## ssuD, Alkanesulfonate monooxygenase, Pseudomonas aeruginosa

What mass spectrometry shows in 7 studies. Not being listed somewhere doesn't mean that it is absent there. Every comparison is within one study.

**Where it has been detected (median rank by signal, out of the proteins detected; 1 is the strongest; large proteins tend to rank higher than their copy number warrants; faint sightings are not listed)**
• cultured cells — #1700 of 3400 (5 studies, 1100 to 2400)
• intracellular in epithelial cells (Pseudomonas aeruginosa with Homo sapiens) — #2800 of 4200 (1 study)

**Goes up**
• nutrient-replete growth vs 48 h nitrogen starvation, in Pseudomonas aeruginosa UCBPP-PA14 cells in MOPS minimal medium: 28x (n=4)